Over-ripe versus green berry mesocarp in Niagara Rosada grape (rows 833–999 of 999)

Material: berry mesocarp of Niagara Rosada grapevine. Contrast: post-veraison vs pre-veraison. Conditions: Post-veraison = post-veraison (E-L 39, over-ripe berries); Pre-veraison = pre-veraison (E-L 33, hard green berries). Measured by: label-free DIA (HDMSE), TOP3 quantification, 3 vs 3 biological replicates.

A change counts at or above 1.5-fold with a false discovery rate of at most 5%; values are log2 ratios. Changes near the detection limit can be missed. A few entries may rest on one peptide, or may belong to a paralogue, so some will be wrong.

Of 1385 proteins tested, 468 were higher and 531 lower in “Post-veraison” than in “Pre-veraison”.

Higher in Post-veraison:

| gene name | protein name | log2 fold change | same direction in |
| --- | --- | --- | --- |
| VIT_18s0001g07710 | BEACH domain-containing protein B | +0.8 | 3/3 |
| VIT_08s0007g07800 | Ras-related protein RABA4d | +0.8 | 3/3 |
| VIT_07s0005g04750 | Succinate dehydrogenase subunit 6, mitochondrial | +0.8 | 3/3 |
| VIT_07s0005g04600 | ADH_zinc_N domain-containing protein | +0.8 | 3/3 |
| VIT_03s0091g00080 | S-methyl-5-thioribose kinase | +0.8 | 3/3 |
| VIT_03s0038g04700 | NmrA domain-containing protein | +0.8 | 3/3 |
| VIT_09s0002g02500 | Ubiquitin carboxyl-terminal hydrolase | +0.8 | 3/3 |
| VIT_14s0066g02380 | Protein transport protein SEC13-like B | +0.8 | 3/3 |
| cob2 | Cytochrome b | +0.8 | 3/3 |
| VIT_01s0010g03620 | Chlorophyll a-b binding protein, chloroplastic | +0.8 | 3/3 |
| VIT_10s0116g01610 | L-ascorbate oxidase-like | +0.8 | 3/3 |
| VIT_15s0046g03670 | Malic enzyme | +0.8 | 3/3 |
| VIT_00s0199g00190 | 14_3_3 domain-containing protein | +0.8 | 3/3 |
| VIT_05s0020g02850 | Glutaredoxin-dependent peroxiredoxin | +0.8 | 3/3 |
| VIT_08s0007g03830 | Fructose-bisphosphate aldolase | +0.8 | 3/3 |
| VIT_18s0001g12250 | PCI domain-containing protein | +0.8 | 3/3 |
| VIT_07s0031g02480 | Beta-galactosidase | +0.8 | 3/3 |
| VIT_08s0007g02580 | UBC core domain-containing protein | +0.8 | 3/3 |
| TMT2 | Putative tonoplastic monosaccharide transporter | +0.8 | 3/3 |
| VIT_12s0057g01020 | FAS1 domain-containing protein | +0.7 | 3/3 |
| VIT_17s0000g05800 | Aldedh domain-containing protein | +0.7 | 3/3 |
| VIT_07s0005g06290 | Cytochrome b5 heme-binding domain-containing protein | +0.7 | 3/3 |
| VIT_04s0023g03190 | Peptidyl-prolyl cis-trans isomerase | +0.7 | 3/3 |
| VIT_05s0077g00690 | Galactokinase | +0.7 | 3/3 |
| VIT_19s0014g01900 | Protein transport protein Sec24-like | +0.7 | 3/3 |
| VIT_16s0022g00670 | Beta-fructofuranosidase | +0.7 | 3/3 |
| gdhA | Glutamate dehydrogenase | +0.7 | 3/3 |
| VIT_05s0020g01170 | TCTP domain-containing protein | +0.7 | 3/3 |
| VIT_01s0137g00250 | T-complex protein 1 subunit epsilon | +0.7 | 3/3 |
| VIT_00s0231g00070 | Cytochrome b561 and DOMON domain-containing protein | +0.7 | 3/3 |
| VIT_19s0085g00370 | Phosphoglycerate kinase | +0.7 | 3/3 |
| VIT_02s0154g00320 | AAI domain-containing protein | +0.7 | 3/3 |
| VIT_04s0044g01410 | Photosystem I reaction center subunit N, chloroplastic | +0.7 | 3/3 |
| VIT_18s0001g05720 | 14_3_3 domain-containing protein | +0.7 | 3/3 |
| VIT_02s0012g02660 | PCI domain-containing protein | +0.7 | 3/3 |
| VIT_17s0000g07650 | Aldedh domain-containing protein | +0.7 | 3/3 |
| VIT_10s0003g04180 | CSC1-like protein ERD4 | +0.7 | 3/3 |
| VIT_15s0048g00900 | Proteasome subunit beta | +0.7 | 3/3 |
| VIT_00s0227g00110 | Glyoxylate/succinic semialdehyde reductase 1 | +0.7 | 3/3 |
| VIT_17s0000g09230 | Plant intracellular Ras-group-related LRR protein 9 | +0.7 | 3/3 |
| VIT_11s0016g02870 | Mitochondrial-processing peptidase subunit alpha | +0.7 | 3/3 |
| VIT_11s0016g00900 | Aldehyde dehydrogenase (NAD(+)) | +0.7 | 3/3 |
| VIT_08s0007g07530 | NADPH-dependent aldehyde reductase-like protein, chloroplastic | +0.7 | 3/3 |
| VIT_18s0001g08120 | Ubiquitin-fold modifier-conjugating enzyme 1 | +0.7 | 3/3 |
| VIT_18s0001g08010 | PB1 domain-containing protein | +0.7 | 3/3 |
| VIT_07s0129g00170 | Mitochondrial outer membrane protein porin 2 | +0.7 | 3/3 |
| VIT_06s0004g04060 | Glutelin type-D 1 | +0.7 | 3/3 |
| VIT_12s0057g01200 | Acetyl-CoA acetyltransferase, cytosolic 1 | +0.7 | 3/3 |
| VIT_18s0072g00340 | 60S ribosomal protein L3 | +0.7 | 3/3 |
| VIT_06s0004g02380 | Epimerase domain-containing protein | +0.7 | 3/3 |
| VIT_13s0067g02210 | Alpha-soluble NSF attachment protein | +0.7 | 3/3 |
| VIT_06s0004g05890 | Neutral ceramidase | +0.7 | 3/3 |
| VIT_01s0127g00440 | ADP-ribosylation factor | +0.7 | 3/3 |
| VIT_03s0038g01820 | Translocon-associated protein subunit alpha | +0.7 | 3/3 |
| VIT_14s0171g00090 | Uridine kinase | +0.7 | 3/3 |
| VIT_03s0038g03220 | LysM domain-containing protein | +0.6 | 3/3 |
| VIT_11s0052g00660 | Glucose-6-phosphate 1-epimerase | +0.6 | 3/3 |
| VIT_14s0066g02410 | Aldedh domain-containing protein | +0.6 | 3/3 |
| VIT_06s0004g06880 | RanBD1 domain-containing protein | +0.6 | 3/3 |
| VIT_11s0016g03070 | Phosphotransferase | +0.6 | 3/3 |
| VIT_01s0011g05330 | ENTH domain-containing protein | +0.6 | 3/3 |
| VIT_01s0150g00310 | 40S ribosomal protein S27 | +0.6 | 3/3 |
| VIT_14s0108g00080 | V-type proton ATPase subunit | +0.6 | 3/3 |
| VIT_03s0038g00750 | Ubiquitin fusion degradation protein 1-like | +0.6 | 3/3 |
| VIT_06s0004g03390 | Tetraspanin-3 | +0.6 | 3/3 |
| VIT_04s0008g06720 | Protein-serine/threonine phosphatase | +0.6 | 3/3 |
| VIT_09s0002g03200 | Mitochondrial-processing peptidase subunit alpha | +0.6 | 3/3 |
| VIT_08s0040g00010 | Protein kinase domain-containing protein | +0.6 | 3/3 |
| VIT_04s0044g00580 | Actin-7 | +0.6 | 3/3 |
| VIT_18s0001g12240 | eRF1_1 domain-containing protein | +0.6 | 3/3 |
| VIT_15s0021g00920 | ATP-synt_DE_N domain-containing protein | +0.6 | 3/3 |

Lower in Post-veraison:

| gene | protein name | log2 fold change | same direction in |
| --- | --- | --- | --- |
| VIT_14s0108g01140 | GOLD domain-containing protein | -1.0 | 3/3 |
| VIT_19s0015g00530 | FAS1 domain-containing protein | -1.0 | 3/3 |
| VIT_19s0093g00510 | (S)-2-hydroxy-acid oxidase | -1.0 | 3/3 |
| VIT_15s0045g00540 | Protein transport protein SEC23 | -1.0 | 3/3 |
| VIT_14s0030g01820 | ER membrane protein complex subunit 2 | -1.0 | 3/3 |
| VIT_06s0061g00460 | Lactoylglutathione lyase | -1.0 | 3/3 |
| VIT_18s0001g05180 | Fn3_like domain-containing protein | -1.0 | 3/3 |
| VIT_17s0000g07260 | X8 domain-containing protein | -1.0 | 3/3 |
| VIT_08s0007g07220 | Ribosomal_S7 domain-containing protein | -1.0 | 3/3 |
| VIT_00s0125g00280 | Photosystem I reaction center subunit III | -1.0 | 3/3 |
| VIT_00s0868g00020 | Histone H2A | -1.0 | 3/3 |
| VIT_08s0007g03970 | Glutaredoxin-dependent peroxiredoxin | -1.0 | 3/3 |
| VIT_17s0000g08520 | Pantothenate kinase 2 | -1.0 | 3/3 |
| VIT_11s0016g02050 | Nucleosome assembly protein 12 | -1.0 | 2/2 |
| VIT_09s0002g04680 | Heat shock 70 kDa protein 14 | -1.0 | 3/3 |
| VIT_18s0089g01170 | Chlorophyll a-b binding protein, chloroplastic | -1.0 | 3/3 |
| VIT_07s0005g00250 | CS domain-containing protein | -1.0 | 3/3 |
| VIT_05s0124g00390 | Pyruvate carboxyltransferase domain-containing protein | -1.0 | 3/3 |
| VIT_06s0080g00550 | RNA helicase | -1.0 | 3/3 |
| VIT_08s0056g01150 | NADH-cytochrome b5 reductase | -1.0 | 3/3 |
| VIT_13s0019g04230 | V-type proton ATPase subunit G | -1.0 | 3/3 |
| VIT_08s0040g02540 | Diaminopimelate epimerase | -1.0 | 3/3 |
| VIT_13s0067g00550 | Clathrin light chain | -0.9 | 3/3 |
| VIT_01s0127g00810 | AP complex subunit sigma | -0.9 | 3/3 |
| VIT_00s0260g00060 | Peptidylprolyl isomerase | -0.9 | 3/3 |
| VIT_09s0002g00820 | (S)-2-hydroxy-acid oxidase | -0.9 | 2/2 |
| VIT_06s0009g01080 | 5-methyltetrahydropteroyltriglutamate--homocysteine S-methyltransferase | -0.9 | 3/3 |
| VIT_07s0289g00020 | 2Fe-2S ferredoxin-type domain-containing protein | -0.9 | 3/3 |
| psaB | Photosystem I P700 chlorophyll a apoprotein A2 | -0.9 | 3/3 |
| VIT_04s0008g00820 | K Homology domain-containing protein | -0.9 | 3/3 |
| VIT_14s0108g00870 | Malate dehydrogenase | -0.9 | 3/3 |
| VIT_02s0025g00270 | Mitogen-activated protein kinase | -0.9 | 3/3 |
| VIT_08s0007g04170 | Pyruvate kinase | -0.9 | 3/3 |
| VIT_00s0615g00010 | PKS_ER domain-containing protein | -0.9 | 3/3 |
| VIT_12s0059g00220 | AB hydrolase-1 domain-containing protein | -0.9 | 3/3 |
| VIT_10s0003g05630 | Coatomer subunit epsilon | -0.9 | 3/3 |
| VIT_05s0051g00340 | Chaperonin CPN60-2, mitochondrial | -0.9 | 3/3 |
| VIT_13s0067g02930 | Expansin | -0.9 | 3/3 |
| VIT_18s0041g00420 | CRAL-TRIO domain-containing protein | -0.9 | 3/3 |
| VIT_18s0001g06330 | 14_3_3 domain-containing protein | -0.8 | 3/3 |
| VIT_18s0001g07690 | Uncharacterized protein | -0.8 | 3/3 |
| VIT_17s0000g00160 | Glycine--tRNA ligase | -0.8 | 3/3 |
| VIT_14s0060g01290 | Calreticulin | -0.8 | 3/3 |
| VIT_06s0004g04200 | Ras-related protein RABE1c | -0.8 | 3/3 |
| VIT_00s2851g00010 | STI1 domain-containing protein | -0.8 | 3/3 |
| atp1 | ATP synthase subunit alpha | -0.8 | 3/3 |
| VIT_12s0028g02220 | UBC core domain-containing protein | -0.8 | 3/3 |
| VIT_12s0028g00350 | T-complex protein 1 subunit epsilon | -0.8 | 3/3 |
| VIT_07s0129g00490 | Subtilisin-like protease SBT1.7 | -0.8 | 3/3 |
| VIT_11s0016g01380 | KH type-2 domain-containing protein | -0.8 | 3/3 |
| VIT_04s0008g03010 | Aspartate--tRNA ligase | -0.8 | 3/3 |
| VIT_15s0024g00070 | Methylenetetrahydrofolate reductase | -0.8 | 3/3 |
| VIT_15s0045g01310 | UMP-CMP kinase | -0.8 | 3/3 |
| VIT_07s0005g00880 | Fumarate hydratase | -0.8 | 3/3 |
| VIT_14s0066g01340 | Single-stranded DNA binding protein Ssb-like OB fold domain-containing protein | -0.8 | 3/3 |
| VIT_18s0001g14360 | Tubulin beta chain | -0.8 | 3/3 |
| VIT_12s0035g01150 | Uncharacterized protein | -0.8 | 3/3 |
| VIT_04s0008g04690 | AAA domain-containing protein | -0.8 | 3/3 |
| VIT_12s0035g01140 | Uncharacterized protein | -0.8 | 3/3 |
| VIT_11s0016g03440 | Lactoylglutathione lyase | -0.8 | 3/3 |
| VIT_10s0003g03300 | DUF538 domain-containing protein | -0.8 | 3/3 |
| VIT_16s0039g01490 | Uncharacterized protein | -0.8 | 2/2 |
| VIT_02s0087g00770 | ABC transporter E family member 2 | -0.7 | 3/3 |
| VIT_19s0085g00820 | Inosine-5'-monophosphate dehydrogenase | -0.7 | 3/3 |
| VIT_13s0019g03170 | SHSP domain-containing protein | -0.7 | 3/3 |
| VIT_19s0027g00200 | Photosystem II 10 kDa polypeptide, chloroplastic | -0.7 | 3/3 |
| VIT_11s0037g00340 | Homoserine kinase | -0.7 | 3/3 |
| VIT_01s0011g05860 | Aspartate-semialdehyde dehydrogenase | -0.7 | 3/3 |
| VIT_15s0021g00640 | Ras-related protein RABH1b | -0.7 | 3/3 |
| VIT_13s0019g00930 | Heat shock cognate 70 kDa protein | -0.7 | 3/3 |
| VIT_10s0003g01610 | Ras-related protein RIC2 | -0.7 | 3/3 |
| VIT_19s0085g00380 | Phosphoglycerate kinase | -0.7 | 3/3 |
| VIT_00s2579g00010 | Phosphoserine aminotransferase | -0.7 | 3/3 |
| VIT_19s0014g03920 | Ubiquitin carboxyl-terminal hydrolase | -0.7 | 3/3 |
| CYN | Cyanate hydratase | -0.7 | 3/3 |
| VIT_05s0051g00590 | Pectate lyase | -0.7 | 3/3 |
| VIT_07s0191g00090 | 14_3_3 domain-containing protein | -0.7 | 3/3 |
| VIT_10s0116g01540 | Aminomethyltransferase | -0.7 | 3/3 |
| VIT_14s0068g01260 | Mitochondrial phosphate carrier protein 3, mitochondrial | -0.7 | 3/3 |
| VIT_10s0405g00030 | Inositol-1-monophosphatase | -0.7 | 3/3 |
| VIT_09s0002g07880 | H(+)-exporting diphosphatase | -0.7 | 3/3 |
| VIT_09s0002g00170 | AAA domain-containing protein | -0.6 | 3/3 |
| VIT_07s0104g01810 | Glutathione transferase | -0.6 | 3/3 |
| VIT_08s0007g05710 | FAD-binding PCMH-type domain-containing protein | -0.6 | 3/3 |
| VIT_03s0038g01780 | Triosephosphate isomerase, chloroplastic | -0.6 | 3/3 |
| VIT_07s0005g04920 | Photosystem I reaction center subunit IV B, chloroplastic | -0.6 | 3/3 |
| VIT_13s0019g03920 | Elongation factor 1-alpha | -0.6 | 3/3 |
| VIT_18s0001g14500 | HATPase_c domain-containing protein | -0.6 | 3/3 |
| VIT_06s0061g01600 | 60S acidic ribosomal protein P2B | -0.6 | 3/3 |
| VIT_02s0025g02140 | Luminal-binding protein 5 | -0.6 | 3/3 |
| Prx | Glutaredoxin-dependent peroxiredoxin | -0.6 | 3/3 |
| VIT_05s0029g00330 | Adenosylhomocysteinase | -0.6 | 3/3 |
| VIT_14s0128g00380 | Protein YIP | -0.6 | 3/3 |
| VIT_06s0004g03190 | Proteasome subunit beta | -0.6 | 3/3 |
| VIT_17s0000g02750 | Uncharacterized protein | -0.6 | 3/3 |
| VIT_14s0006g02830 | 40S ribosomal protein S7 | -0.6 | 3/3 |